Proteins from human SH-SY5Y cell extract captured by S65-phosphorylated versus unmodified NEDD8

NEDD8 is a ubiquitin-like protein that can be phosphorylated at serine 65, the site PINK1 targets on ubiquitin, which shifts its structure. Strep-tagged NEDD8 with or without phosphoserine 65 was immobilized and incubated with SH-SY5Y neuroblastoma cell extract. Proteins retained by the two baits were compared by label-free mass spectrometry to find interactions that depend on the phosphate.

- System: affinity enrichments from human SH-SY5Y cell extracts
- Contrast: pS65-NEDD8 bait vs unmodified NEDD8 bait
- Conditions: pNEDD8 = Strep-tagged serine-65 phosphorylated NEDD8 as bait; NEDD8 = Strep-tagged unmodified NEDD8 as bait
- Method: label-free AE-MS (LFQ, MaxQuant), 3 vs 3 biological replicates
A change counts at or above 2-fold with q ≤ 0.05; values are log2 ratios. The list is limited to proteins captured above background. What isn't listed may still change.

Of 847 proteins tested, none was higher and 1 lower in “pNEDD8” than in “NEDD8”.

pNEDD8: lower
{"gene_name": "USP3", "protein_id": "Q9Y6I4", "protein": "Ubiquitin carboxyl-terminal hydrolase 3", "log2_ratio": -4.1, "consistent_replicates": "3/3", "q": 0.02}

Phosphorylated NEDD8 retains markedly less of the deubiquitinase USP3 and less ubiquitin from the extract. The co-captured ubiquitin likely arrives through ubiquitin-binding proteins on the beads rather than binding NEDD8 directly. The phosphorylated bait preparation contains traces of unmodified NEDD8, which may blunt differences.